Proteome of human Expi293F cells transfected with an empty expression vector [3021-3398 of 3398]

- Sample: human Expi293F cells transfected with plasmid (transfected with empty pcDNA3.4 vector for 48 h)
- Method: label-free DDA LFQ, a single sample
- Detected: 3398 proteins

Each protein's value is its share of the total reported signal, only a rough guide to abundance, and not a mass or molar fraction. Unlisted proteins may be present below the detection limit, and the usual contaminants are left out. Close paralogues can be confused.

Symbol	Protein id	Description	Amount (ppm)
SPAG5	Q96R06	Sperm-associated antigen 5	14
GALE	Q14376	UDP-glucose 4-epimerase	14
OXSM	Q9NWU1	3-oxoacyl-[acyl-carrier-protein] synthase, mitochondrial	14
THOC6	Q86W42	THO complex subunit 6	14
ASMTL	O95671	Probable bifunctional dTTP/UTP pyrophosphatase/methyltransferase protein	14
MED24	O75448	Mediator of RNA polymerase II transcription subunit 24	14
RNF14	Q9UBS8	E3 ubiquitin-protein ligase RNF14	14
CC2D1A	Q6P1N0	Coiled-coil and C2 domain-containing protein 1A	14
MRPL42	Q9Y6G3	Large ribosomal subunit protein mL42	14
PABIR2	Q7Z309	PABIR family member 2	14
PIK3C3	Q8NEB9	Phosphatidylinositol 3-kinase catalytic subunit type 3	14
ARMC10	Q8N2F6	Armadillo repeat-containing protein 10	14
PEX5	P50542	Peroxisomal targeting signal 1 receptor	14
B3GAT3	O94766	Galactosylgalactosylxylosylprotein 3-beta-glucuronosyltransferase 3	14
COG7	P83436	Conserved oligomeric Golgi complex subunit 7	14
SQSTM1	Q13501	Sequestosome-1	14
DTNA	Q9Y4J8	Dystrobrevin alpha	14
LSM2	Q9Y333	U6 snRNA-associated Sm-like protein LSm2	14
ARHGAP35	Q9NRY4	Rho GTPase-activating protein 35	14
XPO4	Q9C0E2	Exportin-4	14
WIZ	O95785	Protein Wiz	14
CYP20A1	Q6UW02	Cytochrome P450 20A1	14
ESS2	Q96DF8	Splicing factor ESS-2 homolog	14
NUP42	O15504	Nucleoporin NUP42	14
MRM3	Q9HC36	rRNA methyltransferase 3, mitochondrial	14
BABAM2	Q9NXR7	BRISC and BRCA1-A complex member 2	14
CCNK	O75909	Cyclin-K	14
PML	P29590	Protein PML	13
DNAJB12	Q9NXW2	DnaJ homolog subfamily B member 12	13
HLCS	P50747	Biotin--protein ligase	13
MAD2L1	Q13257	Mitotic spindle assembly checkpoint protein MAD2A	13
MLST8	Q9BVC4	Target of rapamycin complex subunit LST8	13
GAMT	Q14353	Guanidinoacetate N-methyltransferase	13
GSK3A	P49840	Glycogen synthase kinase-3 alpha	13
TIPIN	Q9BVW5	TIMELESS-interacting protein	13
ATP2B1	P20020	Plasma membrane calcium-transporting ATPase 1	13
ARFIP2	P53365	Arfaptin-2	13
BUD13	Q9BRD0	BUD13 homolog	13
HPCAL1/HPCA	P37235	Hippocalcin-like protein 1	13
ZYG11B	Q9C0D3	Protein zyg-11 homolog B	13
COG5	Q9UP83	Conserved oligomeric Golgi complex subunit 5	13
GNAI1	P63096	Guanine nucleotide-binding protein G(i) subunit alpha-1	13
LEMD3	Q9Y2U8	Inner nuclear membrane protein Man1	13
RTF2	Q9BY42	Replication termination factor 2	13
SEC24D	O94855	Protein transport protein Sec24D	13
AS3MT	Q9HBK9	Arsenite methyltransferase	13
PLA2G4A	P47712	Cytosolic phospholipase A2	13
PTK2	Q05397	Focal adhesion kinase 1	13
MGAT2	Q10469	Alpha-1,6-mannosyl-glycoprotein 2-beta-N-acetylglucosaminyltransferase	13
OTUD5	Q96G74	OTU domain-containing protein 5	13
DPH2	Q9BQC3	2-(3-amino-3-carboxypropyl)histidine synthase subunit 2	13
MED30	Q96HR3	Mediator of RNA polymerase II transcription subunit 30	13
NME4	O00746	Nucleoside diphosphate kinase, mitochondrial	13
PTPMT1	Q8WUK0	Phosphatidylglycerophosphatase and protein-tyrosine phosphatase 1	13
UBL7	Q96S82	Ubiquitin-like protein 7	13
TUBGCP3	Q96CW5	Gamma-tubulin complex component 3	13
GSK3B	P49841	Glycogen synthase kinase-3 beta	13
PMS2	P54278	Mismatch repair endonuclease PMS2	13
NSD3	Q9BZ95	Histone-lysine N-methyltransferase NSD3	13
STX6	O43752	Syntaxin-6	13
PARVA	Q9NVD7	Alpha-parvin	13
SRGAP2/SRGAP2B/SRGAP2C	O75044	SLIT-ROBO Rho GTPase-activating protein 2	13
ORC6	Q9Y5N6	Origin recognition complex subunit 6	13
COX17	Q14061	Cytochrome c oxidase copper chaperone	13
VKORC1L1	Q8N0U8	Vitamin K epoxide reductase complex subunit 1-like protein 1	13
SIRT2	Q8IXJ6	NAD-dependent protein deacetylase sirtuin-2	13
USP47	Q96K76	Ubiquitin carboxyl-terminal hydrolase 47	12
ARPIN	Q7Z6K5	Arpin	12
ERGIC2	Q96RQ1	Endoplasmic reticulum-Golgi intermediate compartment protein 2	12
VPS51	Q9UID3	Vacuolar protein sorting-associated protein 51 homolog	12
SMARCAL1	Q9NZC9	SWI/SNF-related matrix-associated actin-dependent regulator of chromatin subfamily A-like protein 1	12
ERI3	O43414	ERI1 exoribonuclease 3	12
STAT5B	P51692	Signal transducer and activator of transcription 5B	12
OSGEPL1	Q9H4B0	tRNA N6-adenosine threonylcarbamoyltransferase, mitochondrial	12
TTI2	Q6NXR4	TELO2-interacting protein 2	12
TOR1A	O14656	Torsin-1A	12
MAP2K4	P45985	Dual specificity mitogen-activated protein kinase kinase 4	12
XPO6	Q96QU8	Exportin-6	12
COG2	Q14746	Conserved oligomeric Golgi complex subunit 2	12
VPS16	Q9H269	Vacuolar protein sorting-associated protein 16 homolog	12
ERMP1	Q7Z2K6	Endoplasmic reticulum metallopeptidase 1	12
MRPS33	Q9Y291	Small ribosomal subunit protein mS33	12
RPP38	P78345	Ribonuclease P protein subunit p38	12
PLK1	P53350	Serine/threonine-protein kinase PLK1	12
RMND1	Q9NWS8	Required for meiotic nuclear division protein 1 homolog	12
HAUS4	Q9H6D7	HAUS augmin-like complex subunit 4	12
TMEM201	Q5SNT2	Transmembrane protein 201	12
CDS2	O95674	Phosphatidate cytidylyltransferase 2	12
CARNMT1	Q8N4J0	Carnosine N-methyltransferase	12
INF2	Q27J81	Inverted formin-2	12
KIF22	Q14807	Kinesin-like protein KIF22	12
AGPAT1	Q99943	1-acyl-sn-glycerol-3-phosphate acyltransferase alpha	12
KIF21A	Q7Z4S6	Kinesin-like protein KIF21A	12
UTP23	Q9BRU9	rRNA-processing protein UTP23 homolog	12
TMOD1	P28289	Tropomodulin-1	12
KIAA0319L	Q8IZA0	Dyslexia-associated protein KIAA0319-like protein	12
GALNT7	Q86SF2	N-acetylgalactosaminyltransferase 7	12
CD109	Q6YHK3	CD109 antigen	12
MYCBP2	O75592	E3 ubiquitin-protein ligase MYCBP2	12
SPINT2	O43291	Kunitz-type protease inhibitor 2	12
TMX2	Q9Y320	Thioredoxin-related transmembrane protein 2	11
RELCH	Q9P260	RAB11-binding protein RELCH	11
LAMTOR2	Q9Y2Q5	Ragulator complex protein LAMTOR2	11
DNAJC12	Q9UKB3	DnaJ homolog subfamily C member 12	11
DNAJC5	Q9H3Z4	DnaJ homolog subfamily C member 5	11
ALDH1A1	P00352	Aldehyde dehydrogenase 1A1	11
XRCC4	Q13426	DNA repair protein XRCC4	11
EHMT1	Q9H9B1	Histone-lysine N-methyltransferase EHMT1	11
LGALS1	P09382	Galectin-1	11
TRIP4	Q15650	Activating signal cointegrator 1	11
RBM6	P78332	RNA-binding protein 6	11
SIKE1	Q9BRV8	Suppressor of IKBKE 1	11
WFS1	O76024	Wolframin	11
CCNT1	O60563	Cyclin-T1	11
RPTOR	Q8N122	Regulatory-associated protein of mTOR	11
ZBTB21	Q9ULJ3	Zinc finger and BTB domain-containing protein 21	11
SNTB2	Q13425	Beta-2-syntrophin	11
ARL6IP6	Q8N6S5	ADP-ribosylation factor-like protein 6-interacting protein 6	11
MRPS11	P82912	Small ribosomal subunit protein uS11m	11
SLC27A1	Q6PCB7	Long-chain fatty acid transport protein 1	11
DESI1	Q6ICB0	Desumoylating isopeptidase 1	11
ZNF431	Q8TF32	Zinc finger protein 431	11
MAEA	Q7L5Y9	E3 ubiquitin-protein transferase MAEA	11
HAUS8	Q9BT25	HAUS augmin-like complex subunit 8	11
AGO2	Q9UKV8	Protein argonaute-2	11
PIP4K2B	P78356	Phosphatidylinositol 5-phosphate 4-kinase type-2 beta	11
PEX1	O43933	Peroxisomal ATPase PEX1	11
INPPL1	O15357	Phosphatidylinositol 3,4,5-trisphosphate 5-phosphatase 2	11
NKAP	Q8N5F7	NF-kappa-B-activating protein	11
VPS37B	Q9H9H4	Vacuolar protein sorting-associated protein 37B	11
MTF2	Q9Y483	Metal-response element-binding transcription factor 2	11
MLH1	P40692	DNA mismatch repair protein Mlh1	11
MTARC2	Q969Z3	Mitochondrial amidoxime reducing component 2	11
BRAP	Q7Z569	BRCA1-associated protein	11
TACC1	O75410	Transforming acidic coiled-coil-containing protein 1	11
STRIP1	Q5VSL9	Striatin-interacting protein 1	10
TAF6L	Q9Y6J9	TAF6-like RNA polymerase II p300/CBP-associated factor-associated factor 65 kDa subunit 6L	10
THOC5	Q13769	THO complex subunit 5	10
FOXO3	O43524	Forkhead box protein O3	10
TRIM11	Q96F44	E3 ubiquitin-protein ligase TRIM11	10
TRAPPC11	Q7Z392	Trafficking protein particle complex subunit 11	10
FECH	P22830	Ferrochelatase, mitochondrial	10
ATR	Q13535	Serine/threonine-protein kinase ATR	10
TSEN34	Q9BSV6	tRNA-splicing endonuclease subunit Sen34	10
CEP44	Q9C0F1	Centrosomal protein of 44 kDa	10
PJA2	O43164	E3 ubiquitin-protein ligase Praja-2	10
ARFGEF3	Q5TH69	Brefeldin A-inhibited guanine nucleotide-exchange protein 3	10
SMIM20	Q8N5G0	Small integral membrane protein 20	10
PHKG2	P15735	Phosphorylase b kinase gamma catalytic chain, liver/testis isoform	10
SLC44A1	Q8WWI5	Choline transporter-like protein 1	9.9
TMEM11	P17152	Transmembrane protein 11, mitochondrial	9.9
NUSAP1	Q9BXS6	Nucleolar and spindle-associated protein 1	9.9
TRIM32	Q13049	E3 ubiquitin-protein ligase TRIM32	9.8
CSNK1E/CSNK1D	P49674	Casein kinase I isoform epsilon	9.8
PHF8	Q9UPP1	Histone lysine demethylase PHF8	9.8
FOXRED1	Q96CU9	FAD-dependent oxidoreductase domain-containing protein 1	9.8
RAB3D	O95716	Ras-related protein Rab-3D	9.7
PHKA2	P46019	Phosphorylase b kinase regulatory subunit alpha, liver isoform	9.7
AIDA	Q96BJ3	Axin interactor, dorsalization-associated protein	9.6
ZNF629	Q9UEG4	Zinc finger protein 629	9.5
COG8	Q96MW5	Conserved oligomeric Golgi complex subunit 8	9.5
DHRS1	Q96LJ7	Dehydrogenase/reductase SDR family member 1	9.5
KATNB1	Q9BVA0	Katanin p80 WD40 repeat-containing subunit B1	9.5
LRRC58	Q96CX6	Leucine-rich repeat-containing protein 58	9.5
FARP1	Q9Y4F1	FERM, ARHGEF and pleckstrin domain-containing protein 1	9.3
UQCC1	Q9NVA1	Ubiquinol-cytochrome c reductase complex assembly factor 1	9.3
NSMCE2	Q96MF7	E3 SUMO-protein ligase NSE2	9.2
MCU	Q8NE86	Calcium uniporter protein, mitochondrial	9.2
URM1	Q9BTM9	Ubiquitin-related modifier 1	9.2
RPS6KB1	P23443	Ribosomal protein S6 kinase beta-1	9.1
CAPN5	O15484	Calpain-5	9.1
MTX3	Q5HYI7	Metaxin-3	9.1
ANAPC4	Q9UJX5	Anaphase-promoting complex subunit 4	9
UQCRH	P07919	Cytochrome b-c1 complex subunit 6, mitochondrial	9
TTC7B	Q86TV6	Tetratricopeptide repeat protein 7B	9
RBSN	Q9H1K0	Rabenosyn-5	9
CDK5RAP1	Q96SZ6	Mitochondrial tRNA methylthiotransferase CDK5RAP1	9
NACC1	Q96RE7	Nucleus accumbens-associated protein 1	9
KMT2A	Q03164	Histone-lysine N-methyltransferase 2A	9
CDYL	Q9Y232	Chromodomain Y-like protein	9
LXN	Q9BS40	Latexin	9
OS9	Q13438	Protein OS-9	8.9
CDC16	Q13042	Cell division cycle protein 16 homolog	8.9
LRSAM1	Q6UWE0	E3 ubiquitin-protein ligase LRSAM1	8.8
SNIP1	Q8TAD8	Smad nuclear-interacting protein 1	8.8
OXCT1	P55809	Succinyl-CoA:3-ketoacid coenzyme A transferase 1, mitochondrial	8.8
ULK3	Q6PHR2	Serine/threonine-protein kinase ULK3	8.8
SYNE2	Q8WXH0	Nesprin-2	8.8
KLC3	Q6P597	Kinesin light chain 3	8.7
CTSZ	Q9UBR2	Cathepsin Z	8.7
RRP36	Q96EU6	Ribosomal RNA processing protein 36 homolog	8.7
CORO1A	P31146	Coronin-1A	8.5
NDUFAF7	Q7L592	Protein arginine methyltransferase NDUFAF7, mitochondrial	8.5
CDC42BPB	Q9Y5S2	Serine/threonine-protein kinase MRCK beta	8.5
VIPAS39	Q9H9C1	Spermatogenesis-defective protein 39 homolog	8.5
IFT74	Q96LB3	Intraflagellar transport protein 74 homolog	8.5
ZFYVE16	Q7Z3T8	Zinc finger FYVE domain-containing protein 16	8.5
PDZD11	Q5EBL8	PDZ domain-containing protein 11	8.5
REEP2	Q9BRK0	Receptor expression-enhancing protein 2	8.4
TAF6	P49848	Transcription initiation factor TFIID subunit 6	8.4
RPRD2	Q5VT52	Regulation of nuclear pre-mRNA domain-containing protein 2	8.3
TOPBP1	Q92547	DNA topoisomerase 2-binding protein 1	8.3
FBXO7	Q9Y3I1	F-box only protein 7	8.3
PEX16	Q9Y5Y5	Peroxisomal membrane protein PEX16	8.2
HDAC6	Q9UBN7	Protein deacetylase HDAC6	8.1
FIS1	Q9Y3D6	Mitochondrial fission 1 protein	8.1
NOP9	Q86U38	Nucleolar protein 9	8.1
KDM1B	Q8NB78	Lysine-specific histone demethylase 2	8.1
PLXNB2	O15031	Plexin-B2	8
RIOX1	Q9H6W3	Ribosomal oxygenase 1	7.9
ZC3H7B	Q9UGR2	Zinc finger CCCH domain-containing protein 7B	7.9
SHARPIN	Q9H0F6	Sharpin	7.9
DPCD	Q9BVM2	Protein DPCD	7.8
DDX28	Q9NUL7	Probable ATP-dependent RNA helicase DDX28	7.8
LPGAT1	Q92604	Acyl-CoA:lysophosphatidylglycerol acyltransferase 1	7.8
DYNC2H1	Q8NCM8	Cytoplasmic dynein 2 heavy chain 1	7.7
RAB31	Q13636	Ras-related protein Rab-31	7.7
MAP9	Q49MG5	Microtubule-associated protein 9	7.6
CHD2	O14647	Chromodomain-helicase-DNA-binding protein 2	7.6
ZWILCH	Q9H900	Protein zwilch homolog	7.6
ATAT1	Q5SQI0	Alpha-tubulin N-acetyltransferase 1	7.5
KIN	O60870	DNA/RNA-binding protein KIN17	7.5
NBAS	A2RRP1	NBAS subunit of NRZ tethering complex	7.5
MT-ND1	P03886	NADH-ubiquinone oxidoreductase chain 1	7.5
DDA1	Q9BW61	DET1- and DDB1-associated protein 1	7.5
PIP4K2A	P48426	Phosphatidylinositol 5-phosphate 4-kinase type-2 alpha	7.3
MANEA	Q5SRI9	Glycoprotein endo-alpha-1,2-mannosidase	7.3
IFT57	Q9NWB7	Intraflagellar transport protein 57 homolog	7.3
HAUS5	O94927	HAUS augmin-like complex subunit 5	7.2
RABGAP1L	Q5R372	Rab GTPase-activating protein 1-like	7.2
HAUS1	Q96CS2	HAUS augmin-like complex subunit 1	7.1
ANKRD28	O15084	Serine/threonine-protein phosphatase 6 regulatory ankyrin repeat subunit A	7.1
RAB34	Q9BZG1	Ras-related protein Rab-34	7.1
BOD1L1	Q8NFC6	Biorientation of chromosomes in cell division protein 1-like 1	7.1
MED14	O60244	Mediator of RNA polymerase II transcription subunit 14	7.1
UBE3A	Q05086	Ubiquitin-protein ligase E3A	7
CRAT	P43155	Carnitine O-acetyltransferase	7
MBLAC2	Q68D91	Acyl-coenzyme A thioesterase MBLAC2	6.9
ZNF830	Q96NB3	Zinc finger protein 830	6.9
TRAPPC12	Q8WVT3	Trafficking protein particle complex subunit 12	6.9
MTERF3	Q96E29	Transcription termination factor 3, mitochondrial	6.9
KDM3A	Q9Y4C1	Lysine-specific demethylase 3A	6.8
SRFBP1	Q8NEF9	Serum response factor-binding protein 1	6.8
TTI1	O43156	TELO2-interacting protein 1 homolog	6.8
GFER	P55789	FAD-linked sulfhydryl oxidase ALR	6.7
LENG1	Q96BZ8	Leukocyte receptor cluster member 1	6.7
CDK7	P50613	Cyclin-dependent kinase 7	6.6
NOL8	Q76FK4	Nucleolar protein 8	6.6
ZFC3H1	O60293	Zinc finger C3H1 domain-containing protein	6.5
SLC37A4	O43826	Glucose-6-phosphate exchanger SLC37A4	6.5
SKI	P12755	Ski oncogene	6.4
EPB41L5/EPB41L4B	Q9HCM4	Band 4.1-like protein 5	6.4
MRPL22	Q9NWU5	Large ribosomal subunit protein uL22m	6.4
BCAS3	Q9H6U6	BCAS3 microtubule associated cell migration factor	6.4
ARIH2	O95376	E3 ubiquitin-protein ligase ARIH2	6.4
SPNS1	Q9H2V7	Protein spinster homolog 1	6.4
ZNF143/ZNF76	P52747	Zinc finger protein 143	6.4
SLC17A5	Q9NRA2	Sialin	6.3
SURF2	Q15527	Surfeit locus protein 2	6.3
NME3	Q13232	Nucleoside diphosphate kinase 3	6.3
GATD1	Q8NB37	Glutamine amidotransferase-like class 1 domain-containing protein 1	6.3
ATF7IP	Q6VMQ6	Activating transcription factor 7-interacting protein 1	6.3
SAMD4B	Q5PRF9	Protein Smaug homolog 2	6.3
EXOC3	O60645	Exocyst complex component 3	6.3
MTRES1	Q9P0P8	Mitochondrial transcription rescue factor 1	6.2
CLU	P10909	Clusterin	6.2
RGS10	O43665	Regulator of G-protein signaling 10	6.2
MICAL3	Q7RTP6	[F-actin]-monooxygenase MICAL3	6.2
NEDD4L	Q96PU5	E3 ubiquitin-protein ligase NEDD4-like	6.2
ZMYND8	Q9ULU4	MYND-type zinc finger-containing chromatin reader ZMYND8	6.2
HERC2	O95714	E3 ubiquitin-protein ligase HERC2	6.2
GHDC	Q8N2G8	GH3 domain-containing protein	6.1
TNFRSF10B	O14763	Tumor necrosis factor receptor superfamily member 10B	6
IGSF8	Q969P0	Immunoglobulin superfamily member 8	6
NSMCE4A/EID3	Q9NXX6	Non-structural maintenance of chromosomes element 4 homolog A	6
RBM5	P52756	RNA-binding protein 5	5.9
MCL1	Q07820	Induced myeloid leukemia cell differentiation protein Mcl-1	5.9
MED25/PTOV1	Q71SY5	Mediator of RNA polymerase II transcription subunit 25	5.9
KIF20A	O95235	Kinesin-like protein KIF20A	5.9
DCP1B	Q8IZD4	mRNA-decapping enzyme 1B	5.9
POLR3H	Q9Y535	DNA-directed RNA polymerase III subunit RPC8	5.9
TRIP11	Q15643	Thyroid receptor-interacting protein 11	5.8
SATB2/SATB1	Q9UPW6	DNA-binding protein SATB2	5.8
CELF2	O95319	CUGBP Elav-like family member 2	5.8
ZNF148	Q9UQR1	Zinc finger protein 148	5.7
INTS12	Q96CB8	Integrator complex subunit 12	5.7
BCS1L	Q9Y276	Mitochondrial chaperone BCS1	5.7
SEPTIN10	Q9P0V9	Septin-10	5.6
DACH1	Q9UI36	Dachshund homolog 1	5.5
SLC6A8	P48029	Sodium- and chloride-dependent creatine transporter 1	5.5
VMA21	Q3ZAQ7	Vacuolar ATPase assembly integral membrane protein VMA21	5.4
DNAJC1	Q96KC8	DnaJ homolog subfamily C member 1	5.3
MEF2C/MEF2A/MEF2D	Q06413	Myocyte-specific enhancer factor 2C	5.3
GEMIN2	O14893	Gem-associated protein 2	5.3
NRGN	Q92686	Neurogranin	5.2
ZNF318	Q5VUA4	Zinc finger protein 318	5.2
MT-ND4	P03905	NADH-ubiquinone oxidoreductase chain 4	5.1
OPTN	Q96CV9	Optineurin	5
VAMP4	O75379	Vesicle-associated membrane protein 4	5
SH2D3C	Q8N5H7	SH2 domain-containing protein 3C	4.9
NAGLU	P54802	Alpha-N-acetylglucosaminidase	4.9
TRIM24	O15164	Transcription intermediary factor 1-alpha	4.8
RFT1	Q96AA3	Man(5)GlcNAc(2)-PP-dolichol translocation protein RFT1	4.8
RPUSD4	Q96CM3	Pseudouridylate synthase RPUSD4, mitochondrial	4.8
PLA2G15	Q8NCC3	Lysosomal phospholipase A and acyltransferase	4.8
VPS50	Q96JG6	Syndetin	4.7
PRMT9	Q6P2P2	Protein arginine N-methyltransferase 9	4.7
PIGU	Q9H490	GPI-anchor transamidase component PIGU	4.7
RAD54L2	Q9Y4B4	Helicase ARIP4	4.7
KIF3B	O15066	Kinesin-like protein KIF3B	4.7
PTPN2	P17706	Tyrosine-protein phosphatase non-receptor type 2	4.6
SVIL	O95425	Supervillin	4.6
NSD2	O96028	Histone-lysine N-methyltransferase NSD2	4.6
ZNF324B/ZNF324	Q6AW86	Zinc finger protein 324B	4.6
ZNF691	Q5VV52	Zinc finger protein 691	4.6
ZNF687	Q8N1G0	Zinc finger protein 687	4.5
HOOK3	Q86VS8	Protein Hook homolog 3	4.4
SCNM1	Q9BWG6	Sodium channel modifier 1	4.4
RNF185	Q96GF1	E3 ubiquitin-protein ligase RNF185	4.4
PHF14	O94880	PHD finger protein 14	4.3
POFUT2	Q9Y2G5	GDP-fucose protein O-fucosyltransferase 2	4.3
BECN1	Q14457	Beclin-1	4.2
AMFR	Q9UKV5	E3 ubiquitin-protein ligase AMFR	4.1
KIF7	Q2M1P5	Kinesin-like protein KIF7	4.1
IFIT5	Q13325	Interferon-induced protein with tetratricopeptide repeats 5	4.1
PAN2	Q504Q3	PAN2-PAN3 deadenylation complex catalytic subunit PAN2	4.1
LONP2	Q86WA8	Lon protease homolog 2, peroxisomal	4.1
MOSPD2	Q8NHP6	Motile sperm domain-containing protein 2	4
ZNF579	Q8NAF0	Zinc finger protein 579	4
KTI12	Q96EK9	Protein KTI12 homolog	3.8
WDTC1	Q8N5D0	WD and tetratricopeptide repeats protein 1	3.8
PCNT	O95613	Pericentrin	3.8
COMMD5	Q9GZQ3	COMM domain-containing protein 5	3.7
OTUD7B	Q6GQQ9	OTU domain-containing protein 7B	3.7
LRCH2	Q5VUJ6	Leucine-rich repeat and calponin homology domain-containing protein 2	3.7
MYO5A	Q9Y4I1	Unconventional myosin-Va	3.6
Q6ZSR9	Q6ZSR9	Uncharacterized protein FLJ45252	3.5
KMT2D	O14686	Histone-lysine N-methyltransferase 2D	3.4
EML3	Q32P44	Echinoderm microtubule-associated protein-like 3	3.4
POLR1F	Q3B726	DNA-directed RNA polymerase I subunit RPA43	3.4
GPATCH11	Q8N954	G patch domain-containing protein 11	3.3
ERCC6L	Q2NKX8	DNA excision repair protein ERCC-6-like	3.3
CWF19L2	Q2TBE0	CWF19-like protein 2	3.3
ZNF185	O15231	Zinc finger protein 185	3.2
ATAD2	Q6PL18	ATPase family AAA domain-containing protein 2	3.1
FAM114A1	Q8IWE2	Protein NOXP20	3.1
PTCD1	O75127	Pentatricopeptide repeat-containing protein 1, mitochondrial	3.1
RPS6KB2	Q9UBS0	Ribosomal protein S6 kinase beta-2	3
TRPS1	Q9UHF7	Zinc finger transcription factor Trps1	2.9
RICTOR	Q6R327	Rapamycin-insensitive companion of mTOR	2.8
GTF2H1	P32780	General transcription factor IIH subunit 1	2.8
CNTN1	Q12860	Contactin-1	2.8
RPS19BP1	Q86WX3	Active regulator of SIRT1	2.7
DSC2	Q02487	Desmocollin-2	2.7
DHX33	Q9H6R0	ATP-dependent RNA helicase DHX33	2.6
CEP97	Q8IW35	Centrosomal protein of 97 kDa	2.6
CAMSAP1	Q5T5Y3	Calmodulin-regulated spectrin-associated protein 1	2.6
MYO9B	Q13459	Unconventional myosin-IXb	2.5
SLU7	O95391	Pre-mRNA-splicing factor SLU7	2.5
TGS1	Q96RS0	Trimethylguanosine synthase	2.4
SHROOM2	Q13796	Protein Shroom2	2.4
RARS2	Q5T160	Probable arginine--tRNA ligase, mitochondrial	2.3
RAP2B	P61225	Ras-related protein Rap-2b	2.3
ATAD5	Q96QE3	ATPase family AAA domain-containing protein 5	2.2
TMLHE	Q9NVH6	Trimethyllysine dioxygenase, mitochondrial	2.2
JAK1	P23458	Tyrosine-protein kinase JAK1	2.1
ATRIP	Q8WXE1	ATR-interacting protein	2.1
ACTR6	Q9GZN1	Actin-related protein 6	2
CDC26	Q8NHZ8	Anaphase-promoting complex subunit CDC26	2
TBC1D2B	Q9UPU7	TBC1 domain family member 2B	1.9
CSNK1G1/CSNK1G3/CSNK1G2	Q9HCP0	Casein kinase I isoform gamma-1	1.8
HYCC1	Q9BYI3	Hyccin	1.7
FADS3	Q9Y5Q0	Fatty acid desaturase 3	1.3
SUPT20H	Q8NEM7	Transcription factor SPT20 homolog	1.3
TAOK1	Q7L7X3	Serine/threonine-protein kinase TAO1	1.1
DHX34	Q14147	Probable ATP-dependent RNA helicase DHX34	1.1
ZNF316	A6NFI3	Zinc finger protein 316	1.1
ABLIM1	O14639	Actin-binding LIM protein 1	0.59